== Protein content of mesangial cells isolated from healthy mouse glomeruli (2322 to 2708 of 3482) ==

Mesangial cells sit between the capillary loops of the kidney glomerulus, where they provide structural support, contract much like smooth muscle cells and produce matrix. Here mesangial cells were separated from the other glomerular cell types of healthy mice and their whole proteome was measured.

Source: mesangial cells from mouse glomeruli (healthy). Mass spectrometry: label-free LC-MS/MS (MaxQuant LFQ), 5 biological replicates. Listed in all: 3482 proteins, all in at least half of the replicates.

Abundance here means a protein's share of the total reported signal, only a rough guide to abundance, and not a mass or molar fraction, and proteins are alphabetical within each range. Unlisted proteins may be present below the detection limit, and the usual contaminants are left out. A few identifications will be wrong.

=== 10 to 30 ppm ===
Aaas (Aladin)
Abracl (Costars family protein ABRACL)
Acox3 (Peroxisomal acyl-coenzyme A oxidase 3)
Acsl4 (Long-chain-fatty-acid--CoA ligase 4)
Acsl5 (Long-chain-fatty-acid--CoA ligase 5)
Adam17 (Disintegrin and metalloproteinase domain-containing protein 17)
Adam9 (Disintegrin and metalloproteinase domain-containing protein 9)
Adgrl2 (Adhesion G protein-coupled receptor L2)
Adss2 (Adenylosuccinate synthetase isozyme 2)
Ago1 (Protein argonaute-1)
Ago3 (Protein argonaute-3)
Ahcyl1 (S-adenosylhomocysteine hydrolase-like protein 1)
Aimp2 (Aminoacyl tRNA synthase complex-interacting multifunctional protein 2)
Akt1 (RAC-alpha serine/threonine-protein kinase)
Aldh16a1 (Aldehyde dehydrogenase family 16 member A1)
Aldh5a1 (Succinate-semialdehyde dehydrogenase, mitochondrial)
Alg2 (Alpha-1,3/1,6-mannosyltransferase ALG2)
Alg5 (Dolichyl-phosphate beta-glucosyltransferase)
Amdhd2 (N-acetylglucosamine-6-phosphate deacetylase)
Anapc5 (Anaphase-promoting complex subunit 5)
Anapc7 (Anaphase-promoting complex subunit 7)
Ankrd50 (Ankyrin repeat domain 50)
Apip (Methylthioribulose-1-phosphate dehydratase)
Araf (Serine/threonine-protein kinase A-Raf)
Arfgef2 (Brefeldin A-inhibited guanine nucleotide-exchange protein 2)
Arhgap23 (Rho GTPase-activating protein 23)
Arih1 (E3 ubiquitin-protein ligase ARIH1)
Arl1 (ADP-ribosylation factor-like protein 1)
Asrgl1 (Isoaspartyl peptidase/L-asparaginase)
Ass1 (Argininosuccinate synthase)
Atp1a4 (Sodium/potassium-transporting ATPase subunit alpha-4)
Atp6v1d (V-type proton ATPase subunit D)
Atp6v1g1 (V-type proton ATPase subunit G 1)
Atxn10 (Ataxin-10)
B2m (Beta-2-microglobulin)
Babam2 (BRISC and BRCA1-A complex member 2)
Bcas2 (Pre-mRNA-splicing factor SPF27)
Bckdk (Branched-chain alpha-ketoacid dehydrogenase kinase)
Bcl2l1 (Bcl-2-like protein 1)
Brix1 (Ribosome biogenesis protein BRX1 homolog)
Bsg (Basigin)
Bud31 (Protein BUD31 homolog)
Casp6 (Caspase-6)
Casq1 (Calsequestrin-1)
Cbl (E3 ubiquitin-protein ligase CBL)
Cd200 (OX-2 membrane glycoprotein)
Cdc16 (Cell division cycle protein 16 homolog)
Cdc42ep1 (Cdc42 effector protein 1)
Cdc73 (Parafibromin)
Cdipt (CDP-diacylglycerol--inositol 3-phosphatidyltransferase)
Cdk17 (Cyclin-dependent kinase 17)
Cdk5rap3 (CDK5 regulatory subunit-associated protein 3)
Cdk9 (Cyclin-dependent kinase 9)
Chdh (Choline dehydrogenase, mitochondrial)
Chmp2a (Charged multivesicular body protein 2a)
Clcc1 (Chloride channel CLIC-like protein 1)
Clpp (ATP-dependent Clp protease proteolytic subunit, mitochondrial)
Cnpy3 (Protein canopy homolog 3)
Cnrip1 (CB1 cannabinoid receptor-interacting protein 1)
Coasy (Bifunctional coenzyme A synthase)
Cox15 (Heme A synthase COX15)
Cpd (Carboxypeptidase D)
Creld2 (Protein disulfide isomerase Creld2)
Crot (Peroxisomal carnitine O-octanoyltransferase)
Cryzl1 (Quinone oxidoreductase-like protein 1)
Cstf3 (Cleavage stimulation factor subunit 3)
Ctdp1 (RNA polymerase II subunit A C-terminal domain phosphatase)
Ctdspl2 (CTD small phosphatase-like protein 2)
Cul4b (Cullin-4B)
Cwc22 (Pre-mRNA-splicing factor CWC22 homolog)
Cwf19l1 (CWF19-like protein 1)
Cyp27a1 (Sterol 26-hydroxylase, mitochondrial)
Dab2 (Disabled homolog 2)
Dcaf7 (DDB1- and CUL4-associated factor 7)
Dcakd (Dephospho-CoA kinase domain-containing protein)
Dctn5 (Dynactin subunit 5)
Ddt (D-dopachrome decarboxylase)
Ddx3y (ATP-dependent RNA helicase DDX3Y)
Ddx50 (ATP-dependent RNA helicase DDX50)
Dennd2b (DENN domain-containing protein 2B)
Dennd4c (DENN domain-containing protein 4C)
Dhodh (Dihydroorotate dehydrogenase (quinone), mitochondrial)
Dhrs7b (Dehydrogenase/reductase SDR family member 7B)
Diaph1 (Protein diaphanous homolog 1)
Dido1 (Death-inducer obliterator 1)
Dip2b (Disco-interacting protein 2 homolog B)
Dnajb4 (DnaJ homolog subfamily B member 4)
Dnajc9 (DnaJ homolog subfamily C member 9)
Dpp7 (Dipeptidyl peptidase 2)
Drap1 (Dr1-associated corepressor)
Drg2 (Developmentally-regulated GTP-binding protein 2)
Dynlt1 (Dynein light chain Tctex-type 1)
Ebf1/Ebf3 (Transcription factor COE1)
Efnb1 (Ephrin-B1)
Eif2ak2 (Interferon-induced, double-stranded RNA-activated protein kinase)
Eif3k (Eukaryotic translation initiation factor 3 subunit K)
Eif4e3 (Eukaryotic translation initiation factor 4E type 3)
Elp1 (Elongator complex protein 1)
Emc7 (Endoplasmic reticulum membrane protein complex subunit 7)
Emc8 (ER membrane protein complex subunit 8)
Eml3 (Echinoderm microtubule-associated protein-like 3)
Enpp4 (Bis(5'-adenosyl)-triphosphatase enpp4)
Entpd5 (Ectonucleoside triphosphate diphosphohydrolase 5)
Epn1 (Epsin-1)
Epn3 (Epsin-3)
Ergic2 (Endoplasmic reticulum-Golgi intermediate compartment protein 2)
Erlec1 (Endoplasmic reticulum lectin 1)
Exoc5 (Exocyst complex component 5)
Fam210a (Protein FAM210A)
Fam3c (Protein FAM3C)
Fbxl20 (F-box/LRR-repeat protein 20)
Fbxo38 (F-box only protein 38)
Fdxr (NADPH:adrenodoxin oxidoreductase, mitochondrial)
Fkbp10 (Peptidyl-prolyl cis-trans isomerase FKBP10)
Fkbp2 (Peptidyl-prolyl cis-trans isomerase FKBP2)
Fkbp3 (Peptidyl-prolyl cis-trans isomerase FKBP3)
Fmr1 (Fragile X messenger ribonucleoprotein 1)
Frmd8 (FERM domain-containing protein 8)
Fut11 (GDP-fucose protein O-fucosyltransferase 4)
Fv4 (MLV-related proviral Env polyprotein)
Gabarapl2 (Gamma-aminobutyric acid receptor-associated protein-like 2)
Gak (Cyclin-G-associated kinase)
Galk2 (N-acetylgalactosamine kinase)
Gapvd1 (GTPase-activating protein and VPS9 domain-containing protein 1)
Gatad2b (Transcriptional repressor p66-beta)
Gbf1 (Golgi-specific brefeldin A-resistance guanine nucleotide exchange factor 1)
Gclc (Glutamate--cysteine ligase catalytic subunit)
Ggps1 (Geranylgeranyl pyrophosphate synthase)
Gltp (Glycolipid transfer protein)
Glyat (Glycine N-acyltransferase)
Gmppb (Mannose-1-phosphate guanylyltransferase catalytic subunit beta)
Gne (Bifunctional UDP-N-acetylglucosamine 2-epimerase/N-acetylmannosamine kinase)
Golga7 (Golgin subfamily A member 7)
Gpd1l (Glycerol-3-phosphate dehydrogenase 1-like protein)
Gphn (Gephyrin)
Gsk3a (Glycogen synthase kinase-3 alpha)
Gstt2 (Glutathione S-transferase theta-2)
Gstt3 (glutathione transferase)
Gstz1 (Maleylacetoacetate isomerase)
Gtf3c3 (General transcription factor IIIC, polypeptide 3)
H2-Ab1 (H-2 class II histocompatibility antigen, A-D beta chain)
Hdac2 (Histone deacetylase 2)
Hectd1 (E3 ubiquitin-protein ligase HECTD1)
Hexb (Beta-hexosaminidase subunit beta)
Hip1r (Huntingtin-interacting protein 1-related protein)
Hs1bp3 (HCLS1-binding protein 3)
Hsd17b8 ((3R)-3-hydroxyacyl-CoA dehydrogenase)
Icam1 (Intercellular adhesion molecule 1)
Igf2bp2 (Insulin-like growth factor 2 mRNA-binding protein 2)
Ilkap (Integrin-linked kinase-associated serine/threonine phosphatase 2C)
Inpp1 (Inositol polyphosphate 1-phosphatase)
Inppl1 (Phosphatidylinositol 3,4,5-trisphosphate 5-phosphatase 2)
Ints1 (Integrator complex subunit 1)
IntS13 (Integrator complex subunit 13)
Isy1 (Pre-mRNA-splicing factor ISY1 homolog)
Itch (E3 ubiquitin-protein ligase Itchy)
Kat7 (Histone acetyltransferase KAT7)
Kctd10 (BTB/POZ domain-containing adapter for CUL3-mediated RhoA degradation protein 3)
Kdsr (3-ketodihydrosphingosine reductase)
Kgd4 (Alpha-ketoglutarate dehydrogenase component 4)
Kif2a (Kinesin-like protein KIF2A)
L2hgdh (L-2-hydroxyglutarate dehydrogenase, mitochondrial)
Lamtor1 (Ragulator complex protein LAMTOR1)
Lars2 (Probable leucine--tRNA ligase, mitochondrial)
Leo1 (RNA polymerase-associated protein LEO1)
Lgalsl (Galectin-related protein)
Lims2 (LIM and senescent cell antigen-like-containing domain protein 2)
Lmf1 (Lipase maturation factor 1)
Lmf2 (Lipase maturation factor 2)
Lpcat1 (Lysophosphatidylcholine acyltransferase 1)
Lrch3 (DISP complex protein LRCH3)
Lsm14a (Protein LSM14 homolog A)
Lsm2 (U6 snRNA-associated Sm-like protein LSm2)
Luc7l (Putative RNA-binding protein Luc7-like 1)
Lzic (Protein LZIC)
Man2c1 (Alpha-mannosidase 2C1)
Map2k4 (Dual specificity mitogen-activated protein kinase kinase 4)
Map4k3 (Mitogen-activated protein kinase kinase kinase kinase 3)
Marcksl1 (MARCKS-related protein)
Mbnl1 (Muscleblind-like protein 1)
Mdp1 (Magnesium-dependent phosphatase 1)
Mecom (Histone-lysine N-methyltransferase MECOM)
Mertk (Tyrosine-protein kinase Mer)
Metap1 (Methionine aminopeptidase 1)
Mfap1 (Microfibrillar-associated protein 1)
Mindy1 (Ubiquitin carboxyl-terminal hydrolase MINDY-1)
Mki67 (Proliferation marker protein Ki-67)
Mov10 (Putative helicase MOV-10)
Mpi (Mannose-6-phosphate isomerase)
Mri1 (Methylthioribose-1-phosphate isomerase)
Mrpl12 (Large ribosomal subunit protein bL12m)
Mrps22 (Small ribosomal subunit protein mS22)
Mrto4 (mRNA turnover protein 4 homolog)
Msrb3 (Methionine-R-sulfoxide reductase B3, mitochondrial)
Mtfr1l (Mitochondrial fission regulator 1-like)
Mthfd1 (C-1-tetrahydrofolate synthase, cytoplasmic)
Naa10/Naa11 (N-alpha-acetyltransferase 10)
Nadk2 (NAD kinase 2, mitochondrial)
Nbeal1 (Neurobeachin like 1)
Nck1 (SH2/SH3 adapter protein Nck1)
Ndufa2 (NADH dehydrogenase [ubiquinone] 1 alpha subcomplex subunit 2)
Ndufa4l2 (NADH dehydrogenase [ubiquinone] 1 alpha subcomplex subunit 4-like 2)
Ndufb8 (NADH dehydrogenase [ubiquinone] 1 beta subcomplex subunit 8, mitochondrial)
Ndufc2 (NADH dehydrogenase [ubiquinone] 1 subunit C2)
Nemf (Ribosome quality control complex subunit NEMF)
Nexn (Nexilin)
Nfia (Nuclear factor 1 A-type)
Nif3l1 (NIF3-like protein 1)
Nisch (Nischarin)
Nqo1 (NAD(P)H dehydrogenase [quinone] 1)
Nr2f1 (COUP transcription factor 1)
Nrf1 (Nuclear respiratory factor 1)
Nudt16l1 (Tudor-interacting repair regulator protein)
Nup37 (Nucleoporin Nup37)
Nup62 (Nuclear pore glycoprotein p62)
Nup88 (Nuclear pore complex protein Nup88)
Nutf2 (Nuclear transport factor 2)
Osbpl9 (Oxysterol-binding protein-related protein 9)
Osgep (tRNA N6-adenosine threonylcarbamoyltransferase)
P2rx7 (P2X purinoceptor 7)
P3h1 (Prolyl 3-hydroxylase 1)
P3h2 (Prolyl 3-hydroxylase 2)
Paics (Bifunctional phosphoribosylaminoimidazole carboxylase/phosphoribosylaminoimidazole succinocarboxamide synthetase)
Paip1 (Polyadenylate-binding protein-interacting protein 1)
Papola (Poly(A) polymerase alpha)
Pard3 (Partitioning defective 3 homolog)
Parp9 (Protein mono-ADP-ribosyltransferase PARP9)
Pbx1 (Pre-B-cell leukemia transcription factor 1)
Pcif1 (mRNA (2'-O-methyladenosine-N(6)-)-methyltransferase)
Pdap1 (28 kDa heat- and acid-stable phosphoprotein)
Pdcd4 (Programmed cell death protein 4)
Pde12 (2',5'-phosphodiesterase 12)
Pde3a (cGMP-inhibited 3',5'-cyclic phosphodiesterase 3A)
Pdk3 ([Pyruvate dehydrogenase (acetyl-transferring)] kinase isozyme 3, mitochondrial)
Pex5 (Peroxisomal targeting signal 1 receptor)
Pgm3 (Phosphoacetylglucosamine mutase)
Phf11 (PHD finger protein 11)
Phf6 (PHD finger protein 6)
Phldb1 (Pleckstrin homology-like domain family B member 1)
Pi4k2a (Phosphatidylinositol 4-kinase type 2-alpha)
Pigt (GPI-anchor transamidase component PIGT)
Pin1 (Peptidyl-prolyl cis-trans isomerase NIMA-interacting 1)
Pip5k1c (Phosphatidylinositol 4-phosphate 5-kinase type-1 gamma)
Pkp4 (Plakophilin-4)
Plcd1 (1-phosphatidylinositol 4,5-bisphosphate phosphodiesterase delta-1)
Plod3 (Multifunctional procollagen lysine hydroxylase and glycosyltransferase LH3)
Plxna1 (Plexin-A1)
Pnkd (Probable thioesterase PNKD)
Pnpla6 (Patatin-like phospholipase domain-containing protein 6)
Pnpla8 (Calcium-independent phospholipase A2-gamma)
Pnpt1 (Polyribonucleotide nucleotidyltransferase 1, mitochondrial)
Poldip3 (Polymerase delta-interacting protein 3)
Polr2h (DNA-directed RNA polymerases I, II, and III subunit RPABC3)
Ppig (Peptidyl-prolyl cis-trans isomerase G)
Ppil4 (Peptidyl-prolyl cis-trans isomerase-like 4)
Ppme1 (Protein phosphatase methylesterase 1)
Ppp1r21 (Protein phosphatase 1 regulatory subunit 21)
Ppp4r2 (Serine/threonine-protein phosphatase 4 regulatory subunit 2)
Ppp4r3a (Serine/threonine-protein phosphatase 4 regulatory subunit 3A)
Ppp5c (Serine/threonine-protein phosphatase 5)
Ppwd1 (Peptidylprolyl isomerase domain and WD repeat-containing protein 1)
Prkd2 (Serine/threonine-protein kinase D2)
Prodh (Proline dehydrogenase 1, mitochondrial)
Prrc1 (Protein PRRC1)
Psd3 (PH and SEC7 domain-containing protein 3)
Psmb10 (Proteasome subunit beta type-10)
Psmd10 (26S proteasome non-ATPase regulatory subunit 10)
Psmd9 (26S proteasome non-ATPase regulatory subunit 9)
Psph (Phosphoserine phosphatase)
Ptpn12 (Tyrosine-protein phosphatase non-receptor type 12)
Ptpn14 (Tyrosine-protein phosphatase non-receptor type 14)
Ptprg (Receptor-type tyrosine-protein phosphatase gamma)
Ptprm (Receptor-type tyrosine-protein phosphatase mu)
Pum3 (Pumilio homolog 3)
Rab13 (Ras-related protein Rab-13)
Rab34 (Ras-related protein Rab-34)
Rab3b (Ras-related protein Rab-3B)
Rab4b (Ras-related protein Rab-4B)
Ralgapb (Ral GTPase-activating protein subunit beta)
Rasa1 (Ras GTPase-activating protein 1)
Rasl12 (Ras-like protein family member 12)
Rbfox2/Rbfox1 (RNA binding protein fox-1 homolog 2)
Rbm12 (RNA-binding protein 12)
Rbm15 (RNA-binding protein 15)
Rbm17 (Splicing factor 45)
Rbm22 (Pre-mRNA-splicing factor RBM22)
Rbm26 (RNA-binding protein 26)
Rbpj (Recombining binding protein suppressor of hairless)
Rhot2 (Mitochondrial Rho GTPase 2)
Ripor1 (Rho family-interacting cell polarization regulator 1)
Rmdn3 (Regulator of microtubule dynamics protein 3)
Rnf20 (E3 ubiquitin-protein ligase BRE1A)
Rnf31 (E3 ubiquitin-protein ligase RNF31)
Rnmt (mRNA cap guanine-N(7) methyltransferase)
Rpa1 (Replication protein A 70 kDa DNA-binding subunit)
Rrad (GTP-binding protein RAD)
Rraga/Rragb (Ras-related GTP-binding protein A)
Rragc/Rragd (Ras-related GTP-binding protein C)
S100a10 (Protein S100-A10)
Sap130 (Histone deacetylase complex subunit SAP130)
Sar1b (Small COPII coat GTPase SAR1B)
Sbf1 (Myotubularin-related protein 5)
Scaf4 (SR-related and CTD-associated factor 4)
Sdf2 (Stromal cell-derived factor 2)
Sec61b (Protein transport protein Sec61 subunit beta)
Serinc3 (Serine incorporator 3)
Serpine2 (Glia-derived nexin)
Serpini1 (Neuroserpin)
Setd7 (Histone-lysine N-methyltransferase SETD7)
Sh3bp1 (SH3 domain-binding protein 1)
Sh3kbp1 (SH3 domain-containing kinase-binding protein 1)
Sh3pxd2b (SH3 and PX domain-containing protein 2B)
Skic3 (Superkiller complex protein 3)
Slc27a3 (Long-chain fatty acid transport protein 3)
Slc27a4 (Long-chain fatty acid transport protein 4)
Slc29a1 (Equilibrative nucleoside transporter 1)
Slc33a1 (Acetyl-coenzyme A transporter 1)
Slc4a7 (Sodium bicarbonate cotransporter 3)
Smad3 (Mothers against decapentaplegic homolog 3)
Smap1 (Stromal membrane-associated protein 1)
Smap2 (Stromal membrane-associated protein 2)
Snrk (SNF-related serine/threonine-protein kinase)
Snx17 (Sorting nexin-17)
Sord (Sorbitol dehydrogenase)
Sp3 (Transcription factor Sp3)
Spata6 (Spermatogenesis-associated protein 6)
Spcs1 (Signal peptidase complex subunit 1)
Spin1 (Spindlin-1)
Sptlc1 (Serine palmitoyltransferase 1)
Src (Proto-oncogene tyrosine-protein kinase Src)
Stat5b/Stat5a (Signal transducer and activator of transcription 5B)
Stk3 (Serine/threonine-protein kinase 3)
Strip1 (Striatin-interacting protein 1)
Sts (Steryl-sulfatase)
Supv3l1 (ATP-dependent RNA helicase SUPV3L1, mitochondrial)
Surf6 (Surfeit locus protein 6)
Swap70 (Switch-associated protein 70)
Synj1 (Synaptojanin-1)
Synj2bp (Synaptojanin-2-binding protein)
Taok3 (Serine/threonine-protein kinase TAO3)
Tap1 (Antigen peptide transporter 1)
Tbk1 (Serine/threonine-protein kinase TBK1)
Tbl1xr1 (F-box-like/WD repeat-containing protein TBL1XR1)
Tbl2 (Transducin beta-like protein 2)
Tfg (TFG protein)
Timp3 (Metalloproteinase inhibitor 3)
Tkfc (Triokinase/FMN cyclase)
Tm9sf1 (Transmembrane 9 superfamily member 1)
Tmem87a (Transmembrane protein 87A)
Tnpo3 (Transportin-3)
Tollip (Toll-interacting protein)
Tpcn1 (Two pore calcium channel protein 1)
Tra2a (Transformer-2 protein homolog alpha)
Trappc11 (Trafficking protein particle complex subunit 11)
Trappc12 (Trafficking protein particle complex subunit 12)
Tsfm (Elongation factor Ts, mitochondrial)
Tsg101 (Tumor susceptibility gene 101 protein)
Tspan15 (Tetraspanin-15)
Tst (Thiosulfate sulfurtransferase)
Txnrd3 (Thioredoxin reductase 3)
Uap1l1 (UDP-N-acetylhexosamine pyrophosphorylase-like protein 1)
Uba5 (Ubiquitin-like modifier-activating enzyme 5)
Ubap2l (Ubiquitin-associated protein 2-like)
Ube2z (Ubiquitin-conjugating enzyme E2 Z)
Ublcp1 (Ubiquitin-like domain-containing CTD phosphatase 1)
Ubxn4 (UBX domain-containing protein 4)
Uchl5 (Ubiquitin carboxyl-terminal hydrolase isozyme L5)
Usp19 (Ubiquitin carboxyl-terminal hydrolase 19)
Vamp2 (Vesicle-associated membrane protein 2)
Vcpip1 (Deubiquitinating protein VCPIP1)
Vezf1 (Vascular endothelial zinc finger 1)
Vps18 (Vacuolar protein sorting-associated protein 18 homolog)
Vps26c (Vacuolar protein sorting-associated protein 26C)
Vti1b (Vesicle transport through interaction with t-SNAREs homolog 1B)
Washc5 (WASH complex subunit 5)
Wdfy3 (WD repeat and FYVE domain-containing protein 3)
Wdr11 (WD repeat-containing protein 11)
Wdr37 (WD repeat-containing protein 37)
Wdr91 (WD repeat-containing protein 91)
Xrn1 (5'-3' exoribonuclease 1)
Yipf6 (Protein YIPF6)
Ythdf3 (YTH domain-containing family protein 3)
Zbtb20 (Zinc finger and BTB domain-containing protein 20)
Zc2hc1a (Zinc finger C2HC domain-containing protein 1A)
Zc3h13 (Zinc finger CCCH domain-containing protein 13)
Zeb2 (Zinc finger E-box-binding homeobox 2)
Zfp37 (Zinc finger protein 37)